Proteins of European perch spermatozoa from control males [1-206 of 8068]

Sperm was stripped from mature male European perch (Perca fluviatilis) kept in clean, methamphetamine-free water as controls in an exposure experiment. Whole spermatozoa were lysed and their proteins measured by label-free mass spectrometry. Fish sperm is a motile, flagellated cell with a compact nucleus and little cytoplasm.

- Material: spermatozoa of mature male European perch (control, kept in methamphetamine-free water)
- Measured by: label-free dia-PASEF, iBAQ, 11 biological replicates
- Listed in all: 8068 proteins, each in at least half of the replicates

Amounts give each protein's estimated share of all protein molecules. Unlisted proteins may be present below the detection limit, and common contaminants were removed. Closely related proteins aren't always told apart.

Rank	Gene	Protein name	Abundance (%)
1	PFLUV_G00084150	Tubulin beta chain	6.3
2	EPR50_G00174470	Tubulin alpha chain	4.4
3	PFLUV_G00195000	Carbonic anhydrase 4	3.1
4	PFLUV_G00228740	creatine kinase	2.4
5	PFLUV_G00022320	Myeloid leukemia factor 1	1.9
6	PFLUV_G00096670	Uncharacterized protein	1.8
7	EPR50_G00033610	Histone H2B	1.6
8	AK1	Adenylate kinase isoenzyme 1	1.6
9	PFLUV_G00096440	Dynein light chain roadblock	1.1
10	PFLUV_G00193000	Histone H2A	1.1
11	PFLUV_G00011230	Ubiquitin carboxyl-terminal hydrolase	1.1
12	PFLUV_G00155900	Tektin	0.99
13	PFLUV_G00158980	Tektin	0.98
14	PFLUV_G00200490	Tubulin beta chain	0.96
15	EPR50_G00033680	Histone H2A/H2B/H3 domain-containing protein	0.93
16	EPR50_G00148690	Fatty acid binding protein H6 isoform	0.88
17	PFLUV_G00088030	Axonemal dynein light intermediate polypeptide 1	0.88
18	EPR50_G00236390	ATP synthase subunit beta	0.83
19	PFLUV_G00068380	Cilia- and flagella-associated protein 77	0.79
20	PFLUV_G00049210	14-3-3 domain-containing protein	0.74
21	PFLUV_G00186890	Histone H4	0.73
22	PFLUV_G00136170	Serotransferrin	0.7
23	PFLUV_G00024970	Tubulin alpha chain	0.67
24	PFLUV_G00214920	Histidine kinase/HSP90-like ATPase domain-containing protein	0.64
25	PFLUV_G00196480	Ig-like domain-containing protein	0.63
26	PFLUV_G00164940	Uncharacterized protein	0.54
27	PFLUV_G00087590	Apolipoprotein A-II	0.54
28	EPR50_G00129070	Microsomal glutathione S-transferase 3	0.52
29	PFLUV_G00173840	Beta-actin	0.5
30	PFLUV_G00126930	Uncharacterized protein	0.49
31	PFLUV_G00213740	Uncharacterized protein	0.49
32	PFLUV_G00053290	Tubulin alpha chain	0.44
33	PFLUV_G00114280	Radial spoke head component 4A	0.43
34	PFLUV_G00149780	EF-hand domain-containing family member C2	0.43
35	EPR50_G00074050	Prostaglandin E synthase 3	0.42
36	PFLUV_G00191480	Superoxide dismutase	0.42
37	PFLUV_G00156710	Cilia- and flagella-associated protein 20	0.42
38	PFLUV_G00058900	RIB43A-like with coiled-coils protein 1	0.42
39	PFLUV_G00203370	ATP synthase subunit alpha	0.41
40	PFLUV_G00160970	Uncharacterized protein	0.4
41	EPR50_G00010890	Malate dehydrogenase	0.4
42	PFLUV_G00143750	Tubulin alpha chain	0.39
43	PFLUV_G00124600	ADF-H domain-containing protein	0.38
44	PFLUV_G00072880	Dynein light chain	0.38
45	PFLUV_G00011830	Peroxiredoxin-2	0.36
46	EPR50_G00204970	14-3-3 domain-containing protein	0.36
47	EPR50_G00026910	F-box domain-containing protein	0.35
48	PFLUV_G00063070	Protein Flattop	0.34
49	PFLUV_G00212180	Radial spoke head protein 9 homolog	0.34
50	EPR50_G00050010	Transitional endoplasmic reticulum ATPase	0.34
51	PFLUV_G00148050	Translin	0.33
52	EPR50_G00067950	Glyceraldehyde-3-phosphate dehydrogenase	0.32
53	PFLUV_G00038560	Adenosylhomocysteinase	0.31
54	PFLUV_G00065780	Coiled-coil domain-containing protein 151	0.31
55	PFLUV_G00016790	Calpain catalytic domain-containing protein	0.31
56	EPR50_G00226530	Enkurin domain-containing protein	0.3
57	PFLUV_G00164320	Uncharacterized protein	0.29
58	HSP10	10 kDa heat shock protein, mitochondrial	0.29
59	PFLUV_G00213870	Dynein light chain Tctex-type 1	0.29
60	PFLUV_G00236910	Dynein light chain 1, axonemal	0.28
61	EPR50_G00222930	Importin N-terminal domain-containing protein	0.27
62	PFLUV_G00172040	NACHT domain-containing protein	0.27
63	PFLUV_G00004010	Heme-binding protein soul5, like	0.27
64	PFLUV_G00006730	AFP-like domain-containing protein	0.26
65	PFLUV_G00078240	14-3-3 domain-containing protein	0.26
66	PFLUV_G00115150	Mitochondria-eating protein	0.26
67	PFLUV_G00273550	Ribose-phosphate pyrophosphokinase N-terminal domain-containing protein	0.26
68	PFLUV_G00041310	Dynein axonemal intermediate chain 1	0.26
69	PFLUV_G00133460	Vesicle-associated membrane protein-associated protein A	0.25
70	PFLUV_G00054550	Citrate synthase	0.25
71	PFLUV_G00086950	Tubulin beta chain	0.25
72	PFLUV_G00057040	14-3-3 domain-containing protein	0.25
73	PFLUV_G00013830	HMG box domain-containing protein	0.24
74	PFLUV_G00193750	J domain-containing protein	0.24
75	PFLUV_G00020230	Cilia- and flagella-associated protein 45	0.23
76	PFLUV_G00059620	glutathione transferase	0.23
77	PFLUV_G00254890	Sperm-associated antigen 6	0.22
78	PFLUV_G00123750	GTP-binding nuclear protein Ran	0.22
79	EPR50_G00193110	Cytochrome b5 domain-containing protein 1	0.22
80	EPR50_G00078680	ATP synthase F1 subunit epsilon	0.21
81	PFLUV_G00121860	Nucleoside diphosphate kinase B	0.21
82	PFLUV_G00132460	Tctex1 domain-containing protein 1	0.2
83	PFLUV_G00097550	Isocitrate dehydrogenase	0.2
84	COX2	Cytochrome c oxidase subunit 2	0.2
85	EPR50_G00079160	Uncharacterized protein	0.2
86	EPR50_G00157560	Histidine kinase/HSP90-like ATPase domain-containing protein	0.2
87	EPR50_G00128540	Profilin	0.19
88	PFLUV_G00156130	Tumor protein D52	0.19
89	PFLUV_G00156270	NTF2-related export protein	0.19
90	PFLUV_G00068400	Adenylate kinase 8	0.19
91	PFLUV_G00115920	Nucleoside diphosphate kinase homolog 7	0.19
92	PFLUV_G00174650	Ribose-phosphate pyrophosphokinase N-terminal domain-containing protein	0.19
93	EPR50_G00205700	PARK2 co-regulated	0.19
94	PFLUV_G00067970	Tubulin beta chain	0.19
95	PFLUV_G00227080	Tubulin/FtsZ 2-layer sandwich domain-containing protein	0.18
96	PFLUV_G00214750	Radial spoke head protein 3 homolog	0.18
97	PFLUV_G00248540	Nucleoside diphosphate kinase	0.18
98	PFLUV_G00132340	Aldehyde dehydrogenase domain-containing protein	0.18
99	PFLUV_G00254640	Ropporin-1-like protein	0.18
100	PFLUV_G00068720	Peptidyl-prolyl cis-trans isomerase	0.18
101	PFLUV_G00160730	Bromo domain-containing protein	0.18
102	PFLUV_G00056080	Testis-expressed protein 49	0.18
103	PFLUV_G00159050	c-Myc-binding protein	0.18
104	PFLUV_G00260600	Uncharacterized protein	0.17
105	PFLUV_G00194640	Stress-induced-phosphoprotein 1	0.17
106	PFLUV_G00192660	ADP/ATP translocase	0.17
107	PFLUV_G00033990	Saccharopine dehydrogenase-like oxidoreductase	0.17
108	PFLUV_G00114150	Lamin B2	0.16
109	PFLUV_G00156430	14-3-3 domain-containing protein	0.16
110	PFLUV_G00117160	Iron-binding zinc finger CDGSH type domain-containing protein	0.16
111	EPR50_G00135010	RuvB-like helicase	0.16
112	PFLUV_G00260850	H15 domain-containing protein	0.16
113	PFLUV_G00047490	MSP domain-containing protein	0.16
114	PFLUV_G00109420	Tctex1 domain-containing protein 2	0.16
115	PFLUV_G00253320	Armadillo repeat-containing domain-containing protein	0.16
116	EPR50_G00010400	Protein dpy-30 homolog	0.15
117	PFLUV_G00093120	UPAR/Ly6 domain-containing protein	0.15
118	PFLUV_G00179500	Outer dynein arm-docking complex subunit 4	0.15
119	PFLUV_G00194510	Peroxiredoxin-5	0.15
120	PFLUV_G00133920	AAA+ ATPase domain-containing protein	0.15
121	PFLUV_G00198930	Sperm-associated antigen 8	0.15
122	PFLUV_G00153230	Uncharacterized protein	0.15
123	PFLUV_G00068190	ATP synthase subunit e, mitochondrial	0.15
124	PFLUV_G00032660	Meiosis-specific nuclear structural protein 1	0.15
125	PFLUV_G00241660	glutamate dehydrogenase	0.15
126	PFLUV_G00046390	protein deglycase	0.15
127	PFLUV_G00160700	ATPase AAA-type core domain-containing protein	0.15
128	EPR50_G00209180	creatine kinase	0.14
129	PFLUV_G00258050	Uncharacterized protein	0.14
130	PFLUV_G00264080	Ribosomal RNA-processing protein 14/surfeit locus protein 6 C-terminal domain-containing protein	0.14
131	PFLUV_G00068890	Condensin complex subunit 1 C-terminal domain-containing protein	0.13
132	PFLUV_G00097270	Cilia- and flagella-associated protein 161	0.13
133	PFLUV_G00114340	Peroxiredoxin-6	0.13
134	PFLUV_G00209080	AAA+ ATPase domain-containing protein	0.13
135	PFLUV_G00173610	Aconitate hydratase, mitochondrial	0.13
136	PFLUV_G00179750	Prohibitin	0.13
137	PFLUV_G00081750	Malate dehydrogenase	0.13
138	PFLUV_G00103780	RIB43A-like with coiled-coils protein 2	0.13
139	EPR50_G00045890	Activated RNA polymerase II transcriptional coactivator p15	0.13
140	PFLUV_G00272350	ATP synthase peripheral stalk subunit F6	0.13
141	PFLUV_G00025300	Calcium-transporting ATPase	0.13
142	PFLUV_G00086770	Triosephosphate isomerase	0.13
143	EPR50_G00133070	Dynein heavy chain tail domain-containing protein	0.12
144	PFLUV_G00132650	Cystatin fetuin-A-type domain-containing protein	0.12
145	PFLUV_G00147370	Ubiquitin carboxyl-terminal hydrolase	0.12
146	PFLUV_G00142540	Anterior gradient 1	0.12
147	PFLUV_G00248230	Radial spoke head component 1	0.12
148	PFLUV_G00033790	AAA+ ATPase domain-containing protein	0.12
149	PFLUV_G00223340	Aspartate aminotransferase	0.12
150	PFLUV_G00050990	H15 domain-containing protein	0.12
151	PFLUV_G00159340	Sodium/potassium-transporting ATPase subunit alpha	0.12
152	PFLUV_G00059100	Prostaglandin E synthase 3	0.12
153	EPR50_G00081750	Minor histocompatibility antigen H13	0.12
154	EPR50_G00169600	78 kDa glucose-regulated protein	0.11
155	PFLUV_G00006610	ATP synthase subunit d, mitochondrial	0.11
156	PFLUV_G00174750	Rho GDP-dissociation inhibitor 1	0.11
157	EPR50_G00190610	Amidohydrolase-related domain-containing protein	0.11
158	PFLUV_G00144800	D-3-phosphoglycerate dehydrogenase	0.11
159	PFLUV_G00018520	14-3-3 protein epsilon	0.11
160	PFLUV_G00066370	RanBD1 domain-containing protein	0.11
161	PFLUV_G00043670	RuvB-like helicase	0.11
162	EPR50_G00010570	T-complex protein 1 subunit gamma	0.11
163	PFLUV_G00166630	Thioredoxin	0.11
164	PFLUV_G00195300	peptidyl-tRNA hydrolase	0.1
165	PFLUV_G00131600	Ciliogenesis-associated TTC17-interacting protein	0.1
166	PFLUV_G00128280	Uncharacterized protein	0.1
167	PFLUV_G00187950	Phosphoglycerate kinase	0.1
168	PFLUV_G00226050	Thioredoxin-dependent peroxide reductase, mitochondrial	0.1
169	EPR50_G00144390	Bromo domain-containing protein	0.099
170	PFLUV_G00273620	Arp2/3 complex 34 kDa subunit	0.099
171	PFLUV_G00215770	Ras-related protein Rab-10	0.098
172	PFLUV_G00077920	Domain of unknown function with conserved HDNR motif domain-containing protein	0.098
173	PFLUV_G00211370	methylmalonate-semialdehyde dehydrogenase (CoA acylating)	0.098
174	PFLUV_G00012670	Protein disulfide-isomerase	0.096
175	PFLUV_G00049480	Proteasome inhibitor PI31 subunit	0.095
176	PFLUV_G00002920	Aspartate aminotransferase	0.095
177	PFLUV_G00145830	Ribulose-phosphate 3-epimerase	0.095
178	PFLUV_G00259560	Tubulin beta chain	0.094
179	PFLUV_G00180770	Branched-chain-amino-acid aminotransferase	0.094
180	EPR50_G00007160	Pyruvate kinase	0.094
181	PFLUV_G00200360	Calcium-transporting ATPase	0.094
182	EPR50_G00223890	Elongin-C	0.093
183	PFLUV_G00211360	SAM domain-containing protein	0.093
184	PFLUV_G00059310	Domain of unknown function with conserved HDNR motif domain-containing protein	0.093
185	PFLUV_G00123890	Elongation factor 1-gamma	0.093
186	PFLUV_G00007680	Cilia- and flagella-associated protein 52	0.091
187	PFLUV_G00181720	DUF4795 domain-containing protein	0.091
188	PFLUV_G00273430	DM10 domain-containing protein	0.09
189	PFLUV_G00160050	Cytochrome c oxidase subunit	0.09
190	PFLUV_G00188250	Tyrosine-protein phosphatase domain-containing protein	0.088
191	PFLUV_G00228370	Uncharacterized protein	0.087
192	PFLUV_G00218020	Vta1/callose synthase N-terminal domain-containing protein	0.087
193	calm	Calmodulin	0.086
194	EPR50_G00173400	Cilia- and flagella-associated protein 53	0.086
195	PFLUV_G00114250	Cystatin domain-containing protein	0.085
196	PFLUV_G00258040	Annexin	0.083
197	PFLUV_G00121660	ATP synthase subunit O, mitochondrial	0.083
198	PFLUV_G00219990	Carbonyl reductase 1	0.082
199	PFLUV_G00253730	Armadillo repeat-containing domain-containing protein	0.081
200	PFLUV_G00126440	peptidylprolyl isomerase	0.081
201	PFLUV_G00261600	T-complex protein 1 subunit beta	0.079
202	PFLUV_G00166640	Prostaglandin reductase 1	0.079
203	PFLUV_G00102820	Nuclear transport factor 2	0.078
204	PFLUV_G00134260	peptidylprolyl isomerase	0.078
205	PFLUV_G00205780	Septin	0.077
206	PFLUV_G00214100	T-complex protein 1 subunit alpha	0.077

The most abundant proteins are largely flagellar: tubulins, tektins, axonemal dynein light chains, radial spoke and cilia- and flagella-associated proteins. Creatine kinase and adenylate kinase 1 also rank high; both help move energy along the flagellum. Serotransferrin and apolipoprotein A-II probably come from seminal plasma carried over with the cells.